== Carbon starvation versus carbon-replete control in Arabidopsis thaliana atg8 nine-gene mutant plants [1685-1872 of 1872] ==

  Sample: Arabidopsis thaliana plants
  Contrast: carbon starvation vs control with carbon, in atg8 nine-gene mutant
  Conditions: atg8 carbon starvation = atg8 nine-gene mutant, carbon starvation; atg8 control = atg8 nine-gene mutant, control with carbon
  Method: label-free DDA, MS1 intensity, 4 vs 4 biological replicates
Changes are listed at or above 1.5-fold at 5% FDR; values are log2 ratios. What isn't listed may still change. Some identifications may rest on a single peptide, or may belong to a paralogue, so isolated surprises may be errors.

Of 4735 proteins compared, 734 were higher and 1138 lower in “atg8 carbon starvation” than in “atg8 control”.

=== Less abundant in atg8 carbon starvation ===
  At3g04830 ER membrane protein complex subunit 2 — -0.8, 4/4 agree, q=0.0003
  PME44 Probable pectinesterase/pectinesterase inhibitor 44 — -0.8, 4/4 agree, q=0.003
  ERF1-1 Eukaryotic peptide chain release factor subunit 1-1 — -0.8, 4/4 agree, q=0.009
  EMB1796 Pentatricopeptide repeat-containing protein At3g49240, mitochondrial — -0.8, 4/4 agree, q=0.003
  At2g46540 At2g46540/F11C10.23 — -0.8, 4/4 agree, q=0.02
  MBS2 Protein METHYLENE BLUE SENSITIVITY 2 — -0.8, 4/4 agree, q=0.02
  At3g47630 Phosphatidate cytidylyltransferase, mitochondrial — -0.8, 4/4 agree, q=0.04
  RNC1 Ribonuclease III domain-containing protein RNC1, chloroplastic — -0.8, 4/4 agree, q=0.0005
  COG5 Conserved oligomeric Golgi complex subunit 5 — -0.8, 4/4 agree, q=0.002
  At3g58470 Protein-lysine N-methyltransferase At3g58470 — -0.8, 4/4 agree, q=0.0003
  TIP2-1 Aquaporin TIP2-1 — -0.8, 4/4 agree, q=0.02
  TOPP1 Serine/threonine-protein phosphatase PP1 isozyme 1 — -0.8, 4/4 agree, q=0.0004
  NAP1;3 Nucleosome assembly protein 1;3 — -0.8, 4/4 agree, q=6e-05
  TOM9-2 Mitochondrial import receptor subunit TOM9-2 — -0.8, 4/4 agree, q=0.008
  PAB8 Polyadenylate-binding protein 8 — -0.8, 4/4 agree, q=5e-06
  AK1 Aspartokinase 1, chloroplastic — -0.8, 4/4 agree, q=7e-06
  HST Shikimate O-hydroxycinnamoyltransferase — -0.8, 4/4 agree, q=0.0003
  ADF10 Actin-depolymerizing factor 10 — -0.8, 4/4 agree, q=0.009
  At3g53560 Uncharacterized protein — -0.8, 4/4 agree, q=6e-05
  At5g58100 Transmembrane protein — -0.8, 4/4 agree, q=0.04
  At3g22980 Elongation factor-like 1 — -0.8, 4/4 agree, q=0.0002
  TMN2 Transmembrane 9 superfamily member 2 — -0.8, 4/4 agree, q=0.004
  At2g28790 Pathogenesis-related thaumatin superfamily protein — -0.8, 4/4 agree, q=0.03
  At4g18440 Adenylosuccinate lyase — -0.7, 4/4 agree, q=0.0008
  At3g55430 glucan endo-1,3-beta-D-glucosidase — -0.7, 4/4 agree, q=0.01
  VHA-d2 V-type proton ATPase subunit d2 — -0.7, 4/4 agree, q=0.0005
  At3g02200 Eukaryotic translation initiation factor 3 subunit M — -0.7, 4/4 agree, q=3e-05
  PDE338 Protein PIGMENT DEFECTIVE 338, chloroplastic — -0.7, 4/4 agree, q=0.01
  PPL1 PsbP-like protein 1, chloroplastic — -0.7, 4/4 agree, q=0.001
  AT5G66920.1 SKU5 similar 17 — -0.7, 4/4 agree, q=0.02
  At2g34160 Uncharacterized protein At2g34160 — -0.7, 4/4 agree, q=0.006
  At3g11400 eukaryotic translation initiation factor 3G1 — -0.7, 4/4 agree, q=0.0004
  HAG3 Elongator complex protein 3 — -0.7, 4/4 agree, q=0.0004
  At4g00090 AT4g00090/F6N15_8 — -0.7, 4/4 agree, q=0.04
  AT5G25757.1 — -0.7, 4/4 agree, q=2e-05
  ChiC Class V chitinase — -0.7, 4/4 agree, q=0.0009
  TL20.3 Thylakoid lumenal protein TL20.3, chloroplastic — -0.7, 4/4 agree, q=0.01
  TIF3H1 Eukaryotic translation initiation factor 3 subunit H — -0.7, 4/4 agree, q=0.0002
  AT4G38920.1 vacuolar-type H(+)-ATPase C3 — -0.7, 4/4 agree, q=0.0008
  AT3G48720.1 DEFICIENT IN CUTIN FERULATE — -0.7, 4/4 agree, q=0.0002
  PH1 Pleckstrin homology domain-containing protein 1 — -0.7, 4/4 agree, q=0.02
  AT5G44020.1 — -0.7, 4/4 agree, q=0.0004
  CLPB3 Chaperone protein ClpB3, chloroplastic — -0.7, 4/4 agree, q=9e-05
  TIM10 Mitochondrial import inner membrane translocase subunit TIM10 — -0.7, 4/4 agree, q=0.01
  At1g01080 RNA-binding (RRM/RBD/RNP motifs) family protein — -0.7, 4/4 agree, q=5e-06
  SAM2 S-adenosylmethionine synthase 2 — -0.7, 4/4 agree, q=0.0006
  At1g09920 TRAF-type domain-containing protein — -0.7, 4/4 agree, q=0.02
  PSBS Photosystem II 22 kDa protein, chloroplastic — -0.7, 4/4 agree, q=0.005
  NRPB2 DNA-directed RNA polymerase II subunit 2 — -0.7, 4/4 agree, q=0.001
  HCF173 Protein HIGH CHLOROPHYLL FLUORESCENCE PHENOTYPE 173, chloroplastic — -0.7, 4/4 agree, q=0.01
  TOM20-2 Mitochondrial import receptor subunit TOM20-2 — -0.7, 4/4 agree, q=0.0006
  At5g01210 AT5g01210/F7J8_190 — -0.7, 4/4 agree, q=0.007
  CBSX1 CBS domain-containing protein CBSX1, chloroplastic — -0.7, 4/4 agree, q=0.0003
  MIRO1 Mitochondrial Rho GTPase 1 — -0.7, 4/4 agree, q=0.01
  At5g58410 E3 ubiquitin-protein ligase listerin — -0.7, 4/4 agree, q=0.04
  At1g52510 (thale cress) hypothetical protein — -0.7, 4/4 agree, q=0.005
  LTP1 Non-specific lipid-transfer protein 1 — -0.7, 4/4 agree, q=0.0002
  PRA1E PRA1 family protein E — -0.7, 3/3 agree, q=0.04
  SEC23F Protein transport protein SEC23 F — -0.7, 4/4 agree, q=0.002
  TMN8 Transmembrane 9 superfamily member 8 — -0.7, 4/4 agree, q=0.01
  AT5G54760.3 — -0.7, 4/4 agree, q=0.005
  TIF3B1 Eukaryotic translation initiation factor 3 subunit B — -0.7, 4/4 agree, q=0.0002
  rpoB DNA-directed RNA polymerase subunit beta — -0.7, 4/4 agree, q=0.03
  SPI Protein SPIRRIG — -0.7, 4/4 agree, q=0.006
  BAHD1 BAHD acyltransferase At5g47980 — -0.7, 4/4 agree, q=0.001
  AT1G36390.2 Chloroplast GrpE 2 — -0.7, 4/4 agree, q=3e-05
  At4g11800 Uncharacterized protein AT4g11800 — -0.7, 4/4 agree, q=0.001
  At4g10320 Isoleucine--tRNA ligase, cytoplasmic — -0.7, 4/4 agree, q=0.003
  CAC3 Acetyl-coenzyme A carboxylase carboxyl transferase subunit alpha, chloroplastic — -0.7, 4/4 agree, q=0.0002
  DIM Delta(24)-sterol reductase — -0.7, 4/4 agree, q=0.002
  YLMG1-1 YlmG homolog protein 1-1, chloroplastic — -0.7, 4/4 agree, q=0.004
  IIL1 3-isopropylmalate dehydratase large subunit, chloroplastic — -0.7, 4/4 agree, q=5e-07
  VIK Serine/threonine-protein kinase VIK — -0.7, 4/4 agree, q=0.003
  Mge2 GrpE protein homolog 2, mitochondrial — -0.7, 4/4 agree, q=0.0001
  PSB27-1 Photosystem II repair protein PSB27-H1, chloroplastic — -0.7, 4/4 agree, q=0.05
  PDIL2-3 Protein disulfide-isomerase 2-3 — -0.7, 4/4 agree, q=0.0004
  At4g22690 cytochrome P450, family 706, subfamily A, polypeptide 1 — -0.7, 4/4 agree, q=0.02
  AHA2 ATPase 2, plasma membrane-type — -0.7, 4/4 agree, q=9e-05
  LSM3A Sm-like protein LSM3A — -0.7, 4/4 agree, q=0.009
  REIL2 Cytoplasmic 60S subunit biogenesis factor REI1 homolog 2 — -0.7, 4/4 agree, q=0.001
  MPK9 Mitogen-activated protein kinase 9 — -0.7, 4/4 agree, q=0.006
  GRXS14 Monothiol glutaredoxin-S14, chloroplastic — -0.7, 4/4 agree, q=7e-05
  At4g20150 Excitatory amino acid transporter — -0.7, 4/4 agree, q=0.02
  Y14 RNA-binding protein Y14 — -0.7, 4/4 agree, q=0.002
  QS Quinolinate synthase, chloroplastic — -0.7, 4/4 agree, q=0.02
  At1g67680 Signal recognition particle subunit SRP72 — -0.7, 4/4 agree, q=0.02
  VSR3 Vacuolar-sorting receptor 3 — -0.7, 4/4 agree, q=0.007
  PSAE1 Photosystem I reaction center subunit IV A, chloroplastic — -0.7, 4/4 agree, q=0.004
  EZA1 Histone-lysine N-methyltransferase EZA1 — -0.7, 4/4 agree, q=0.03
  AGD6 Probable ADP-ribosylation factor GTPase-activating protein AGD6 — -0.7, 4/4 agree, q=0.006
  At3g20820 Leucine-rich repeat-containing N-terminal plant-type domain-containing protein — -0.7, 4/4 agree, q=0.0002
  At2g27010 cytochrome P450, family 705, subfamily A, polypeptide 9 — -0.7, 4/4 agree, q=0.003
  At2g45300 3-phosphoshikimate 1-carboxyvinyltransferase, chloroplastic — -0.7, 4/4 agree, q=3e-05
  VPS45 Vacuolar protein sorting-associated protein 45 homolog — -0.7, 4/4 agree, q=0.02
  PPD5 PsbP domain-containing protein 5, chloroplastic — -0.7, 4/4 agree, q=0.005
  At5g47890 NADH dehydrogenase [ubiquinone] 1 alpha subcomplex subunit 2 — -0.7, 4/4 agree, q=0.0006
  BRN1 RNA-binding protein BRN1 — -0.7, 4/4 agree, q=0.003
  LACS9 Long chain acyl-CoA synthetase 9, chloroplastic — -0.7, 4/4 agree, q=0.002
  CFBP1 Fructose-1,6-bisphosphatase 1, chloroplastic — -0.7, 4/4 agree, q=6e-06
  At3g15360 Thioredoxin M4, chloroplastic — -0.7, 4/4 agree, q=0.0003
  CP31A 31 kDa ribonucleoprotein, chloroplastic — -0.7, 4/4 agree, q=0.002
  GSA1 Glutamate-1-semialdehyde 2,1-aminomutase 1, chloroplastic — -0.7, 4/4 agree, q=3e-05
  DGR2 Protein DUF642 L-GALACTONO-1,4-LACTONE-RESPONSIVE GENE 2 — -0.7, 4/4 agree, q=0.01
  ENODL13 Early nodulin-like protein 13 — -0.7, 4/4 agree, q=0.004
  EIF4E1 Eukaryotic translation initiation factor 4E-1 — -0.7, 4/4 agree, q=0.002
  RABG3F Ras-related protein RABG3f — -0.7, 4/4 agree, q=0.02
  HEMC Porphobilinogen deaminase, chloroplastic — -0.7, 4/4 agree, q=3e-06
  RBCS-1A Ribulose bisphosphate carboxylase small subunit 1A, chloroplastic — -0.7, 4/4 agree, q=1e-05
  BOB1 Protein BOBBER 1 — -0.7, 4/4 agree, q=0.009
  Mge1 GrpE protein homolog 1, mitochondrial — -0.7, 4/4 agree, q=0.001
  AAE1 Butanoate--CoA ligase AAE1 — -0.7, 4/4 agree, q=0.0003
  ENGASE1 Cytosolic endo-beta-N-acetylglucosaminidase 1 — -0.7, 4/4 agree, q=0.04
  CUL3A Cullin-3A — -0.7, 4/4 agree, q=0.02
  FAX1 Protein FATTY ACID EXPORT 1, chloroplastic — -0.7, 4/4 agree, q=0.03
  At1g06620 1-aminocyclopropane-1-carboxylate oxidase homolog 1 — -0.7, 4/4 agree, q=0.02
  AT1G45201.3 ARABIDOPSIS THALIANA TRIACYLGLYCEROL LIPASE-LIKE 1, triacylglycerol lipase-like 1 — -0.7, 4/4 agree, q=0.0003
  At3g62360 Uncharacterized protein At3g62360 — -0.7, 4/4 agree, q=0.008
  APA1 Aspartic proteinase A1 — -0.7, 4/4 agree, q=6e-05
  At4g12230 Maspardin — -0.7, 4/4 agree, q=0.04
  HSP90-5 Heat shock protein 90-5, chloroplastic — -0.7, 4/4 agree, q=5e-06
  RAF24 RAF-like serine/threonine-protein kinase 24 — -0.7, 4/4 agree, q=0.004
  XTH7 Probable xyloglucan endotransglucosylase/hydrolase protein 7 — -0.7, 4/4 agree, q=0.003
  LSM4 Sm-like protein LSM4 — -0.7, 4/4 agree, q=0.01
  INVB Probable alkaline/neutral invertase B — -0.7, 4/4 agree, q=0.007
  RPE Ribulose-5-phosphate-3-epimerase, chloroplastic — -0.7, 4/4 agree, q=0.0001
  SSU3 3-isopropylmalate dehydratase small subunit 3 — -0.7, 4/4 agree, q=0.0001
  ATR2 NADPH--cytochrome P450 reductase 2 — -0.7, 4/4 agree, q=0.01
  AT1G48860.1 5-enolpyruvylshikimate-3-phosphate synthase — -0.6, 4/4 agree, q=2e-06
  At1g68680 At1g68680 — -0.6, 4/4 agree, q=0.04
  BRO1 Vacuolar-sorting protein BRO1 — -0.6, 4/4 agree, q=0.002
  At4g08280 Glutaredoxin-like protein — -0.6, 4/4 agree, q=0.03
  AT5G43870.1 — -0.6, 4/4 agree, q=0.004
  AT1G56200.1 glucose sensitive mutant 3, embryo defective 1303 — -0.6, 4/4 agree, q=0.02
  At3g02420 AT3g02420/F16B3_5 — -0.6, 4/4 agree, q=0.001
  RAF1.2 Rubisco accumulation factor 1.2, chloroplastic — -0.6, 4/4 agree, q=0.0002
  ATHX Thioredoxin X, chloroplastic — -0.6, 4/4 agree, q=0.0001
  SS1 Starch synthase 1, chloroplastic/amyloplastic — -0.6, 4/4 agree, q=0.0001
  atpF ATP synthase subunit b, chloroplastic — -0.6, 4/4 agree, q=0.0003
  DRP1A Phragmoplastin DRP1A — -0.6, 4/4 agree, q=0.002
  RH26 DEAD-box ATP-dependent RNA helicase 26 — -0.6, 4/4 agree, q=0.01
  At2g21385 unknown protein. — -0.6, 4/4 agree, q=0.0003
  At2g44640 Expressed protein — -0.6, 4/4 agree, q=0.006
  At4g34412 At4g34412 — -0.6, 4/4 agree, q=0.0005
  AT5G14030.1 — -0.6, 4/4 agree, q=0.002
  DWA2 WD repeat-containing protein DWA2 — -0.6, 4/4 agree, q=0.03
  AT4G02850.1 D-amino acid racemase1 — -0.6, 4/4 agree, q=0.002
  VHA-D V-type proton ATPase subunit D — -0.6, 4/4 agree, q=9e-05
  RBCS-3B Ribulose bisphosphate carboxylase small subunit 3B, chloroplastic — -0.6, 4/4 agree, q=5e-06
  ACT2 Actin-2 — -0.6, 4/4 agree, q=0.0002
  At4g29870 At4g29870 — -0.6, 4/4 agree, q=0.009
  At2g20280 Zinc finger CCCH domain-containing protein 21 — -0.6, 4/4 agree, q=0.008
  SYP43 Syntaxin-43 — -0.6, 4/4 agree, q=0.009
  CYP79F2 Hexahomomethionine N-hydroxylase — -0.6, 4/4 agree, q=0.03
  UGT71C1 Flavonol 3-O-glucosyltransferase UGT71C1 — -0.6, 4/4 agree, q=0.009
  LRX4 Leucine-rich repeat extensin-like protein 4 — -0.6, 4/4 agree, q=0.005
  At5g48220 indole-3-glycerol-phosphate synthase — -0.6, 4/4 agree, q=0.0008
  RER4 Protein RETICULATA-RELATED 4, chloroplastic — -0.6, 4/4 agree, q=0.0007
  IMPA4 Importin subunit alpha-4 — -0.6, 4/4 agree, q=0.01
  At1g21630 Arabidopsis thaliana EH domain containing protein 2 — -0.6, 4/4 agree, q=0.02
  At3g55800 Sedoheptulose-1,7-bisphosphatase, chloroplastic — -0.6, 4/4 agree, q=6e-05
  At2g20930 AT2G20930 protein — -0.6, 4/4 agree, q=0.005
  SPP2 Probable sucrose-phosphatase 2 — -0.6, 4/4 agree, q=1e-05
  At4g10480 Nascent polypeptide-associated complex subunit alpha-like protein 4 — -0.6, 4/4 agree, q=0.0008
  PHB6 Prohibitin-6, mitochondrial — -0.6, 4/4 agree, q=0.02
  TIF3A1 Eukaryotic translation initiation factor 3 subunit A — -0.6, 4/4 agree, q=8e-05
  At2g26370 At2g26370 — -0.6, 4/4 agree, q=0.001
  HEMB1 Delta-aminolevulinic acid dehydratase 1, chloroplastic — -0.6, 4/4 agree, q=4e-05
  At5g21105 L-ascorbate oxidase — -0.6, 4/4 agree, q=0.02
  RGGC RGG repeats nuclear RNA binding protein C — -0.6, 4/4 agree, q=0.009
  At4g15930 Dynein light chain — -0.6, 4/4 agree, q=0.01
  At2g47710 Adenine nucleotide alpha hydrolases-like superfamily protein — -0.6, 4/4 agree, q=0.001
  BCA5 Beta carbonic anhydrase 5, chloroplastic — -0.6, 4/4 agree, q=0.003
  At2g46080 BYPASS 2 — -0.6, 4/4 agree, q=0.007
  ESM1 GDSL esterase/lipase ESM1 — -0.6, 4/4 agree, q=5e-05
  At1g09310 SVB-like — -0.6, 4/4 agree, q=0.0002
  At5g27990 Pre-rRNA-processing protein TSR2 — -0.6, 4/4 agree, q=0.002
  RBCS-1B Ribulose bisphosphate carboxylase small subunit 1B, chloroplastic — -0.6, 4/4 agree, q=0.0001
  TIM8 Mitochondrial import inner membrane translocase subunit TIM8 — -0.6, 4/4 agree, q=0.01
  RHM2 Trifunctional UDP-glucose 4,6-dehydratase/UDP-4-keto-6-deoxy-D-glucose 3,5-epimerase/UDP-4-keto-L-rhamnose-reductase RHM2 — -0.6, 4/4 agree, q=0.0001
  PAO5 Probable polyamine oxidase 5 — -0.6, 4/4 agree, q=8e-05
  At5g65490 Protein ecdysoneless homolog — -0.6, 4/4 agree, q=0.008
  TUBB1 Tubulin beta-1 chain — -0.6, 4/4 agree, q=0.0009
  At2g26340 Expressed protein — -0.6, 4/4 agree, q=0.02
  SBE2.2 1,4-alpha-glucan-branching enzyme 2-2, chloroplastic/amyloplastic — -0.6, 4/4 agree, q=0.0007
  BHP Serine/threonine-protein kinase 12 — -0.6, 4/4 agree, q=0.02
  CKS2 Cyclin-dependent kinases regulatory subunit 2 — -0.6, 4/4 agree, q=0.008
  UBP4 Ubiquitin carboxyl-terminal hydrolase 4 — -0.6, 4/4 agree, q=0.02
  PPA1 Soluble inorganic pyrophosphatase 1 — -0.6, 4/4 agree, q=0.002